Gbp6 (Guanylate binding protein family member 6), Rattus norvegicus

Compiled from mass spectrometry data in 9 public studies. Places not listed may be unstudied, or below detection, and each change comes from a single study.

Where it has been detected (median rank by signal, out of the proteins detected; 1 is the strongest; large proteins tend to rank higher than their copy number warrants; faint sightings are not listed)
* liver; rank 1900 of 3800 (2 studies, 910 to 2800)
* heart; rank 3500 of 5700 (2 studies, 3200 to 3800)
* neurointermediate lobe of pituitary; rank 4400 of 7400 (2 studies, 3900 to 4800)

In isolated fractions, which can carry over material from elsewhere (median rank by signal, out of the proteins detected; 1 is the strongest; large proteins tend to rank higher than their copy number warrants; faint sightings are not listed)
* liver, microsomes; rank 1000 of 5400 (1 study)

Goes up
* hippocampus of young (1.5-month-old) male rats | NHE6 knockout vs wild type | 1.4-fold (n=7)
* hippocampus of 8.5-month-old male rats | NHE6 knockout vs wild type | 2.7-fold (n=7)
* liver of adult female Wistar rats | pregnancy (day 18 of gestation) vs non-pregnant | 2.5-fold (n=7)